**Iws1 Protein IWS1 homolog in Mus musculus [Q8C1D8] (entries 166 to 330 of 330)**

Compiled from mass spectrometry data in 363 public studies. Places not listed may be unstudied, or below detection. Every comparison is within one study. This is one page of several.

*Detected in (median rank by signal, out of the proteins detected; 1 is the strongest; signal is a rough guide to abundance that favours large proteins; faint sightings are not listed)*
- adipose tissue: #3900 of 6500 (1 study)
- kidney glomerulus: #4500 of 8800 (1 study)
- cardiomyocytes: #3700 of 5800 (2 studies, 3700 to 3800)
- preosteoclasts: #3700 of 5600 (1 study)
- subcutaneous white adipose tissue: #4200 of 7100 (2 studies)
- cultured microglia: #4200 of 7000 (1 study)
- colon epithelium (Mus musculus with Citrobacter rodentium): #4100 of 6300 (1 study)
- colon epithelial cells: #4300 of 6800 (1 study)
- sciatic nerve: #4400 of 7000 (3 studies, 4200 to 4400)
- B16 cells: #3900 of 5600 (1 study)
- gonadal adipose tissue: #4300 of 6400 (1 study)
- glomeruli: #5300 of 9700 (1 study)
- splenic red pulp macrophages: #4400 of 6400 (1 study)
- diaphragm: #4300 of 6100 (1 study)
- N9 microglia: #4400 of 6300 (1 study)
- peritoneal macrophages: #4600 of 6800 (1 study)
- primary neurons: #5400 of 9200 (1 study)
- pancreas: #5400 of 7900 (1 study)

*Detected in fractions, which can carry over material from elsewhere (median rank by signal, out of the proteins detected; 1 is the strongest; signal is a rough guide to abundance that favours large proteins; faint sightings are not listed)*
- C2C12 cells, nucleus: #450 of 5800 (1 study)
- iKras PDAC cells, RNA-bound proteins (OOPS interface): #480 of 2200 (1 study)
- pluripotent stem cells, chromatin: #780 of 5600 (1 study)
- forebrain excitatory neurons, nucleus: #540 of 2100 (1 study)
- pachytene/diplotene/diakinesis spermatocytes, chromatin: #560 of 2000 (1 study)
- embryonic stem cells, chromatin: #820 of 4200 (3 studies, 260 to 1100)
- embryonic stem cells, nucleus: #930 of 4900 (2 studies, 580 to 1300)
- liver, nucleus: #730 of 2800 (1 study)
- brain, nucleus: #820 of 3100 (1 study)
- brain, pericentric heterochromatin: #830 of 2800 (1 study)
- C2C12 cells, cytoplasm: #1400 of 6900 (1 study)
- early differentiated embryonic stem cells, chromatin: #1100 of 4200 (1 study)
- bone marrow, cytoplasm: #2100 of 7300 (1 study)
- bone marrow, membranes: #2400 of 8500 (1 study)

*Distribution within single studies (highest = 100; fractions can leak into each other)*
- thymus 100, spleen 34
- blastocyst 100, 8-cell embryo 54, morula 49, 4-cell embryo 41, down to late 1-cell embryo 29
- microglia 100, cultured microglia 24, BV-2 cells 17
- small intestine 100, kidney 56, large intestine 52, bone marrow 43, down to gonadal adipose tissue 26
- paw skin 100, dorsal root ganglion 80, sciatic nerve 66, dorsal spinal cord 31
- fractions of neural stem cells: nucleus 100, whole 37, cytosol 36

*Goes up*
- blastocysts from C57BL/6J female x PWK/PhJ male mice, cultured in vitro from 8-cell embryos vs full-grown oocytes of C57BL/6J female mice; blastocyst vs full-grown oocyte: quantified only in Blastocyst (n=2)
- immortalized mouse macrophages (wild type); LPS (24 h) vs untreated: 1.6× (n=3)
- cultured mouse keratinocytes co-cultured with dermal fibroblasts; Foxn1 overexpression vs GFP control, both in normoxia: 1.6×
- liver of mice; advanced NASH (fibrotic) vs normal: 2.2× (n=8)
- cultured primary mouse mast cells; IL-4 vs untreated: 1.6× (n=4)
- cultured primary mouse mast cells; IgE and IL-4 vs untreated: 1.6× (n=4)

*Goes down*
- brain of C57BL/6J mice; 4 weeks vs 1 week of age: 2.2× (n=9)
- EpCAM+ colonic epithelial cells sorted from distal colon of C57BL/6 mice; C. rodentium-attached vs non-attached cells, CRM12 infection at 6 dpi: 1.3× (n=3)
- mouse EPP2 pancreatic cancer cells with doxycycline-induced Cas9; Elp3 knockout vs control, both with 50 nM rapamycin: 1.6× (n=5)
- heart tissue of mice; heterozygous Chchd10 mutant knock-in vs wild type: 2.3× (n=4)
- immortalized bone-marrow-derived macrophages from mice; Pam3CSK4 priming then transfected lipid IVa vs untreated: 2.3× (n=3)
- mini-gut organoids grown in Matrigel from mouse Lgr5+ intestinal stem cells; differentiated (Wnt inhibition, IWP-2) vs crypt-like (Wnt stimulation, CHIR99021): 1.6× (n=3)
- kidney of C57BL/6J mice; 4 weeks vs 1 week of age: 2× (n=10)
- whole lenses of postnatal day 1 C57BL/6J mice vs whole lenses of embryonic day 15.5 C57BL/6J mice; postnatal day 1 vs embryonic day 15.5, wild type: 1.6× (n=3)
- liver of mice; high-fat diet vs low-fat diet: 1.6× (n=5)
- acutely isolated (CD11b MACS) microglia from mice; Cln3Δex7/8 homozygous vs control, at 12 months of age: 1.8× (n=4)
- primary hepatocytes isolated from liver of adult male C57BL/6NTac mice and 2D-cultured vs liver of adult male C57BL/6NTac mice; 24 h 2D culture of primary hepatocytes vs whole liver: 4.2× (n=8)
- phagosomes isolated from RAW264.7 mouse macrophages; IFN-γ activation vs resting: quantified only in resting (n=3)

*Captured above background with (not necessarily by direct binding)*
- anti-AP-2 alpha and control IgG immunoprecipitates from cerebellum of 8-week-old wild-type mice; AP-2 alpha immunoprecipitation vs control IgG immunoprecipitation: quantified only in AP-2 alpha IP (n=4)
- BioID streptavidin pull-downs from cultured mouse cortical neurons; MECP2 BioID pull-down vs luciferase BioID control: 3.2× (n=3)
- anti-FLAG pull-downs from nuclear extracts of mouse embryonic stem cells; Flag-SUZ12-L pull-down vs untagged Suz12 knockout: 9.5× (n=3)
- ChIP pull-downs of crosslinked chromatin from mouse liver; TRF2 ChIP vs IgG ChIP: quantified only in TRF2 ChIP (n=4)
- anti-pSer2-RNAPII immunoprecipitates from mouse embryonic fibroblasts vs anti-IgG control immunoprecipitates from mouse embryonic fibroblasts; pSer2-RNAPII pull-down vs IgG control: quantified only in pSer2-RNAPII IP (n=3)

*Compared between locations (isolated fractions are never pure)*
- Mus musculus; brain capillary fraction vs whole brain lysate: 1.6× higher (n=4)
- Mus musculus; dorsal spinal cord vs dorsal root ganglia: 2.5× lower (n=6)
- Mus musculus; kidney vs brain: 1.5× higher (n=2)
- Mus musculus nuclear extract; lung vs liver, ZT7: 1.7× lower (n=3)
- mouse neural stem cells; nucleus vs whole cell input: 2.7× higher (n=4)
- mouse neural stem cells; nucleus vs cytosol: 2.8× higher (n=4)
- Mus musculus; outer nuclear layer vs photoreceptor segments, in control mice: 21× higher (n=6)
- Mus musculus; thymus vs spleen: 2.5× higher (n=3)

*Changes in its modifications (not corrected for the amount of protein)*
- S183 and/or S185 phosphorylation (Q8C1D8): mouse 3T3-L1 adipocytes differentiated in culture; chronic insulin vs untreated, both insulin-stimulated: 1.9× higher (n=4)
- S196 phosphorylation (Q8C1D8): quiescent primary lung fibroblasts from mice, grown to confluence in culture; 32 °C vs 37 °C, both in 350 mOsm/l medium: 1.4× higher (n=2)
- S198 phosphorylation (Q8C1D8): mouse Ba/F3 pro-B cells expressing JAK2; JAK2 V617F vs wild-type JAK2, both untreated: quantified only in V617F untreated (n=4)
- S198 phosphorylation (Q8C1D8): mouse NIH3T3 cell clones stably expressing human Erk1; day 3 vs day 1 after plating, Erk1 R84H: 5.6× higher (n=3)
- S198 phosphorylation (Q8C1D8): mouse NIH3T3 cell clones stably expressing human Erk1; day 3 vs day 1 after plating, Erk1 R84S: 5.4× higher (n=3)
- S209 phosphorylation (Q8C1D8): mouse Ba/F3 pro-B cells expressing JAK2; JAK2 V617F vs wild-type JAK2, both untreated: 2.3× higher (n=4)
- S209 phosphorylation (Q8C1D8): mouse Ba/F3 pro-B cells expressing JAK2 V617F; Ybx1 shRNA knockdown vs non-targeting shRNA: 2× higher (n=4)
- S209 phosphorylation (Q8C1D8): ULK1/ULK2 double knockout mouse embryonic fibroblasts; HBSS starvation (1 h) vs fed DMEM, in ULK1-re-expressing cells: 1.6× lower (n=5)
- S209 phosphorylation (Q8C1D8): mouse NIH3T3 cell clones stably expressing human Erk1; BVD-523 vs no inhibitor, Erk1 R84S, day 3: 2.1× higher (n=3)
- S211 phosphorylation (Q8C1D8): mouse Ba/F3 pro-B cells expressing JAK2; JAK2 V617F vs wild-type JAK2, both untreated: 1.9× higher (n=4)
- S211 phosphorylation (Q8C1D8): mouse Ba/F3 pro-B cells expressing JAK2 V617F; Ybx1 shRNA knockdown vs non-targeting shRNA: 2.1× higher (n=4)
- S211 phosphorylation (Q8C1D8): mouse NIH3T3 cell clones stably expressing human Erk1; BVD-523 vs no inhibitor, Erk1 R84S, day 3: 3.1× higher (n=3)
- S248 phosphorylation (Q8C1D8): mouse 3T3-L1 adipocytes differentiated in culture; chronic insulin vs untreated, both insulin-stimulated: 1.6× higher (n=4)
- S248 phosphorylation (Q8C1D8): mouse Ba/F3 pro-B cells expressing JAK2 V617F; Ybx1 shRNA knockdown vs non-targeting shRNA: 2.1× higher (n=4)
- S248 and/or S261 phosphorylation (Q8C1D8): quiescent primary lung fibroblasts from mice, grown to confluence in culture; 32 °C vs 37 °C, both in 350 mOsm/l medium: 1.6× higher (n=2)
- S250 phosphorylation (Q8C1D8): mouse Ba/F3 pro-B cells expressing JAK2 V617F; Ybx1 shRNA knockdown vs non-targeting shRNA: 2.2× higher (n=4)
- S250 phosphorylation (Q8C1D8): mouse Ba/F3 cells expressing FLT3-ITD with the insertion in the juxtamembrane domain; quizartinib (24 h) vs untreated: 3.9× higher (n=4)
- S261 phosphorylation (Q8C1D8): hippocampus of adult male C57BL/6N mice; pilocarpine-induced status epilepticus vs mock treatment, both 4 h after, diazepam given to both: 1.6× higher (n=4)
- S261 and/or S263 phosphorylation (Q8C1D8): mouse 3T3-L1 adipocytes differentiated in culture; chronic insulin vs untreated, both insulin-stimulated: 1.7× higher (n=4)
- S263 phosphorylation (Q8C1D8): hippocampus of adult male C57BL/6N mice; pilocarpine-induced status epilepticus vs mock treatment, both 4 h after, diazepam given to both: 1.8× higher (n=4)
- S263 phosphorylation (Q8C1D8): hippocampus of adult male C57BL/6N mice; pilocarpine-induced status epilepticus vs mock treatment, both 24 h after, diazepam given to both: 1.5× higher (n=4)
- S263 phosphorylation (Q8C1D8): quiescent primary lung fibroblasts from mice, grown to confluence in culture; 32 °C vs 37 °C, both in 350 mOsm/l medium: 1.4× higher (n=2)
- S280 phosphorylation (Q8C1D8): hippocampus of adult male C57BL/6N mice; pilocarpine-induced status epilepticus vs mock treatment, both 24 h after, diazepam given to both: 1.6× higher (n=4)
- S289 phosphorylation (Q8C1D8): mouse 3T3-L1 adipocytes differentiated in culture; TNF vs untreated, both insulin-stimulated: 2.7× higher (n=4)
- S295 phosphorylation (Q8C1D8): mouse Ba/F3 pro-B cells expressing JAK2 V617F; Ybx1 shRNA knockdown vs non-targeting shRNA: 4.1× lower (n=4)
- S306 phosphorylation (Q8C1D8): mouse Ba/F3 pro-B cells expressing JAK2; JAK2 V617F vs wild-type JAK2, both untreated: 1.7× lower (n=4)
- S306 phosphorylation (Q8C1D8): mouse Ba/F3 cells expressing FLT3-ITD with the insertion in the juxtamembrane domain; quizartinib (24 h) vs untreated: 14× lower (n=4)
- S306 and/or S307 and/or S309 phosphorylation (Q8C1D8): mouse 3T3-L1 adipocytes differentiated in culture; chronic insulin vs untreated, both insulin-stimulated: 1.8× higher (n=4)
- S307 phosphorylation (Q8C1D8): mouse Ba/F3 cells expressing FLT3-ITD with the insertion in the tyrosine kinase domain; quizartinib (1.5 h) vs untreated: 16× lower (n=4)
- S307 phosphorylation (Q8C1D8): ULK1/ULK2 double knockout mouse embryonic fibroblasts; HBSS starvation (1 h) vs fed DMEM, in ULK1-re-expressing cells: 2.1× lower (n=5)
- S307 phosphorylation (Q8C1D8): mouse NIH3T3 cell clones stably expressing human Erk1; BVD-523 vs no inhibitor, Erk1 R84S, day 3: 2.9× higher (n=3)
- S309 phosphorylation (Q8C1D8): mouse Ba/F3 pro-B cells expressing JAK2; JAK2 V617F vs wild-type JAK2, both untreated: 1.7× lower (n=4)
- S321 phosphorylation (Q8C1D8): mouse Ba/F3 pro-B cells expressing JAK2; EPO vs untreated, wild-type JAK2: 1.6× lower (n=4)
- S321 phosphorylation (Q8C1D8): mouse Ba/F3 pro-B cells expressing JAK2; ruxolitinib and EPO vs EPO alone, wild-type JAK2: 1.6× lower (n=4)
- S321 phosphorylation (Q8C1D8): mouse Ba/F3 pro-B cells expressing JAK2 V617F; Ybx1 shRNA knockdown vs non-targeting shRNA: 2× higher (n=4)
- S321 phosphorylation (Q8C1D8): cortex of 4-6 week-old mice; TrkC D240A;D242A knock-in vs wild type: 1.3× higher (n=4)
- S343 phosphorylation (Q8C1D8): mouse Ba/F3 pro-B cells expressing JAK2 V617F; Ybx1 shRNA knockdown vs non-targeting shRNA: 1.5× higher (n=4)
- S343 phosphorylation (Q8C1D8): striatum of mice; low dose SKF vs vehicle: 2.5× lower (n=4)
- S345 phosphorylation (Q8C1D8): mouse Ba/F3 pro-B cells expressing JAK2; JAK2 V617F vs wild-type JAK2, both untreated: 1.5× higher (n=4)
- S345 phosphorylation (Q8C1D8): mouse Ba/F3 pro-B cells expressing JAK2 V617F; Ybx1 shRNA knockdown vs non-targeting shRNA: 1.5× higher (n=4)
- S345 phosphorylation (Q8C1D8): striatum of mice; low dose SKF vs vehicle: 2.5× lower (n=4)
- S366 phosphorylation (Q8C1D8): mouse Ba/F3 pro-B cells expressing JAK2; EPO vs untreated, wild-type JAK2: 1.5× higher (n=4)
- S366 phosphorylation (Q8C1D8): mouse Ba/F3 pro-B cells expressing JAK2; ruxolitinib and EPO vs EPO alone, wild-type JAK2: 1.6× lower (n=4)
- S372 phosphorylation (Q8C1D8): quiescent primary lung fibroblasts from mice, grown to confluence in culture; 32 °C vs 37 °C, both in 350 mOsm/l medium: 1.4× higher (n=2)
- S384 phosphorylation (Q8C1D8): mouse Ba/F3 pro-B cells expressing JAK2; EPO vs untreated, wild-type JAK2: 2.1× lower (n=4)
- S384 phosphorylation (Q8C1D8): mouse Ba/F3 pro-B cells expressing JAK2 V617F; Ybx1 shRNA knockdown vs non-targeting shRNA: 2.1× higher (n=4)
- S384 and/or S386 phosphorylation (Q8C1D8): mouse 3T3-L1 adipocytes differentiated in culture; chronic insulin vs untreated, both insulin-stimulated: 1.7× higher (n=4)
- S386 phosphorylation (Q8C1D8): mouse Ba/F3 pro-B cells expressing JAK2; EPO vs untreated, wild-type JAK2: 2.1× lower (n=4)
- S386 phosphorylation (Q8C1D8): mouse Ba/F3 pro-B cells expressing JAK2 V617F; Ybx1 shRNA knockdown vs non-targeting shRNA: 2.1× higher (n=4)
- S458 phosphorylation (Q8C1D8): mouse Ba/F3 pro-B cells expressing JAK2; JAK2 V617F vs wild-type JAK2, both untreated: 2.4× lower (n=4)
- S666 phosphorylation (Q8C1D8): mouse 3T3-L1 adipocytes differentiated in culture; insulin (100 nM, 10 min) vs no insulin, in control cells: 13× higher (n=6)
- S666 phosphorylation (Q8C1D8): mouse 3T3-L1 adipocytes differentiated in culture; insulin (100 nM, 10 min) vs no insulin, in TNF-treated cells: 8.8× higher (n=4)
- S666 phosphorylation (Q8C1D8): mouse 3T3-L1 adipocytes differentiated in culture; insulin (100 nM, 10 min) vs no insulin, in MPQ-treated cells: 26× higher (n=4)
- S666 phosphorylation (Q8C1D8): mouse 3T3-L1 adipocytes differentiated in culture; insulin (100 nM, 10 min) vs no insulin, in antimycin A-treated cells: 9.6× higher (n=4)
- S666 phosphorylation (Q8C1D8): mouse 3T3-L1 adipocytes differentiated in culture; chronic insulin vs untreated, both insulin-stimulated: 11× lower (n=4)
- S666 phosphorylation (Q8C1D8): mouse Ba/F3 pro-B cells expressing JAK2; ruxolitinib and EPO vs EPO alone, wild-type JAK2: 2.9× lower (n=4)
- S666 phosphorylation (Q8C1D8): mouse Ba/F3 cells expressing FLT3-ITD with the insertion in the tyrosine kinase domain; quizartinib (24 h) vs untreated: 3.9× lower (n=4)
- S666 phosphorylation (Q8C1D8): cortex of 4-6 week-old mice; TrkC D240A;D242A knock-in vs wild type: 1.3× lower (n=4)
- S666 phosphorylation (Q8C1D8): mouse embryonic stem cells (E14TG2a) differentiated towards epiblast-like cells; 5 min of epiblast-like cell induction vs untreated: 7.3× higher (n=4)
- S666 phosphorylation (Q8C1D8): Erk1-knockout, Erk2-null mouse embryonic stem cells expressing analogue-sensitive Erk2 Q103A and inducible cRAF-ErT2; 4OHT induction of cRAF-ErT2 (2 h) vs non-induced, both with DMSO: 2× higher (n=3)
- S666 phosphorylation (Q8C1D8): Erk1-knockout, Erk2-null mouse embryonic stem cells expressing analogue-sensitive Erk2 Q103A and inducible cRAF-ErT2; 1-NM-PP1 vs DMSO pretreatment, both with 4OHT induction: 2.7× lower (n=3)
- S666 phosphorylation (Q8C1D8): hippocampus of adult male C57BL/6N mice; pilocarpine-induced status epilepticus vs mock treatment, both 4 h after, diazepam given to both: 1.7× higher (n=4)
- S666 phosphorylation (Q8C1D8): mouse NIH3T3 cell clones stably expressing human Erk1; day 3 vs day 1 after plating, Erk1 R84H: 3.8× lower (n=3)
- S666 phosphorylation (Q8C1D8): mouse NIH3T3 cell clones stably expressing human Erk1; BVD-523 vs no inhibitor, Erk1 R84S, day 3: 14× lower (n=3)
- S666 phosphorylation (Q8C1D8): mouse NMuMG mammary epithelial cells stably expressing the indicated construct; Fgfr2 lacking exon 18 overexpression vs GFP: 1.6× lower (n=4)
- S667 phosphorylation (Q8C1D8): 3T3-L1 adipocytes differentiated in culture from fibroblasts; insulin stimulation vs no insulin, both untreated: 15× higher (n=4)
- S667 phosphorylation (Q8C1D8): mouse 3T3-L1 adipocytes differentiated in culture; insulin (100 nM, 10 min) vs no insulin, in control cells: 16× higher (n=6)
- S667 phosphorylation (Q8C1D8): mouse 3T3-L1 adipocytes differentiated in culture; insulin (100 nM, 10 min) vs no insulin, in chronic insulin-treated cells: 14× higher (n=4)
- S667 phosphorylation (Q8C1D8): mouse 3T3-L1 adipocytes differentiated in culture; insulin (100 nM, 10 min) vs no insulin, in dexamethasone-treated cells: 9.3× higher (n=4)
- S667 phosphorylation (Q8C1D8): mouse 3T3-L1 adipocytes differentiated in culture; insulin (100 nM, 10 min) vs no insulin, in TNF-treated cells: 12× higher (n=4); this study has 3 more such comparisons
- S667 phosphorylation (Q8C1D8): mouse Ba/F3 cells expressing FLT3-ITD with the insertion in the juxtamembrane domain; quizartinib (1.5 h) vs untreated: 4.5× lower (n=4)
- S667 phosphorylation (Q8C1D8): mouse Ba/F3 cells expressing FLT3-ITD with the insertion in the juxtamembrane domain; quizartinib (24 h) vs untreated: 3.5× lower (n=4)
- S667 phosphorylation (Q8C1D8): mouse Ba/F3 cells expressing FLT3-ITD with the insertion in the tyrosine kinase domain; quizartinib (24 h) vs untreated: 5.2× lower (n=4)
- S667 phosphorylation (Q8C1D8): ULK1/ULK2 double knockout mouse embryonic fibroblasts; HBSS starvation (1 h) vs fed DMEM, in ULK1-re-expressing cells: 6.6× lower (n=5)
- S667 phosphorylation (Q8C1D8): mouse embryonic stem cells (E14TG2a) differentiated towards epiblast-like cells; 5 min of epiblast-like cell induction vs untreated: 17× higher (n=4)
- S667 phosphorylation (Q8C1D8): Erk1-knockout, Erk2-null mouse embryonic stem cells expressing analogue-sensitive Erk2 Q103A and inducible cRAF-ErT2; 4OHT induction of cRAF-ErT2 (2 h) vs non-induced, both with DMSO: 3.2× higher (n=3)
- S667 phosphorylation (Q8C1D8): Erk1-knockout, Erk2-null mouse embryonic stem cells expressing analogue-sensitive Erk2 Q103A and inducible cRAF-ErT2; 1-NM-PP1 vs DMSO pretreatment, both with 4OHT induction: 2.6× lower (n=3)
- S667 phosphorylation (UID75480): mouse IB10 embryonic stem cells; 0.1 Gy X-rays vs unirradiated, 0.5 h after irradiation: 1.6× lower (n=6)
- S667 phosphorylation (Q8C1D8): hippocampus of adult male C57BL/6N mice; pilocarpine-induced status epilepticus vs mock treatment, both 4 h after, diazepam given to both: 1.8× higher (n=4)
- S667 phosphorylation (Q8C1D8): hippocampus of adult male C57BL/6N mice; pilocarpine-induced status epilepticus vs mock treatment, both 24 h after, diazepam given to both: 1.5× higher (n=4)
- S667 phosphorylation (Q8C1D8): mouse NMuMG mammary epithelial cells stably expressing the indicated construct; Fgfr2 lacking exon 18 overexpression vs GFP: 2× higher (n=4)
- S667 phosphorylation (Q8C1D8): mouse NMuMG mammary epithelial cells stably expressing the indicated construct; Fgfr2 lacking exon 18 vs full-length Fgfr2: 2.6× higher (n=4)
- S667 phosphorylation (Q8C1D8): mouse NMuMG mammary epithelial cells stably expressing the indicated construct; Fgfr2 lacking exon 18 fused to Bicc1 vs full-length Fgfr2 fused to Bicc1: 1.7× higher (n=3)
- T668 phosphorylation (Q8C1D8): Erk1-knockout, Erk2-null mouse embryonic stem cells expressing analogue-sensitive Erk2 Q103A and inducible cRAF-ErT2; 4OHT induction of cRAF-ErT2 (2 h) vs non-induced, both with DMSO: 4.7× higher (n=3)
- T668 phosphorylation (Q8C1D8): Erk1-knockout, Erk2-null mouse embryonic stem cells expressing analogue-sensitive Erk2 Q103A and inducible cRAF-ErT2; 1-NM-PP1 vs DMSO pretreatment, both with 4OHT induction: 3.7× lower (n=3)
- T672 phosphorylation (Q8C1D8): mouse 3T3-L1 adipocytes differentiated in culture; insulin (100 nM, 10 min) vs no insulin, in control cells: 3.6× lower (n=6)
- T672 phosphorylation (Q8C1D8): mouse 3T3-L1 adipocytes differentiated in culture; insulin (100 nM, 10 min) vs no insulin, in dexamethasone-treated cells: 3.1× lower (n=4)
- T672 phosphorylation (Q8C1D8): mouse 3T3-L1 adipocytes differentiated in culture; insulin (100 nM, 10 min) vs no insulin, in TNF-treated cells: 2.1× lower (n=4)
- T672 phosphorylation (Q8C1D8): mouse 3T3-L1 adipocytes differentiated in culture; insulin (100 nM, 10 min) vs no insulin, in MPQ-treated cells: 3.1× lower (n=4); this study has 6 more such comparisons
- T672 phosphorylation (Q8C1D8): ULK1/ULK2 double knockout mouse embryonic fibroblasts; HBSS starvation (1 h) vs fed DMEM, in ULK1-re-expressing cells: 3.1× higher (n=5)
- T672 phosphorylation (Q8C1D8): embryonic hearts of E13.5 mice; Dp1Tyb (three Dyrk1a copies) vs Dp1Tyb with Dyrk1a reduced to two copies: 1.5× lower (n=5)
- T672 phosphorylation (Q8C1D8): mouse embryonic stem cells (E14TG2a) differentiated towards epiblast-like cells; 5 min of epiblast-like cell induction vs untreated: 3.1× higher (n=4)
- T672 phosphorylation (Q8C1D8): mouse embryonic stem cells (E14TG2a) differentiated towards epiblast-like cells; 72 h of epiblast-like cell induction vs untreated: 2.5× lower (n=4)
- T672 phosphorylation (UID128605): mouse IB10 embryonic stem cells; 0.1 Gy X-rays vs unirradiated, 0.5 h after irradiation: 1.6× lower (n=6)
- T672 phosphorylation (Q8C1D8): hippocampus of adult male C57BL/6N mice; pilocarpine-induced status epilepticus vs mock treatment, both 4 h after, diazepam given to both: 1.3× lower (n=4)
- T672 phosphorylation (Q8C1D8): quiescent primary lung fibroblasts from mice, grown to confluence in culture; 32 °C vs 37 °C, both in 350 mOsm/l medium: 1.9× lower (n=2)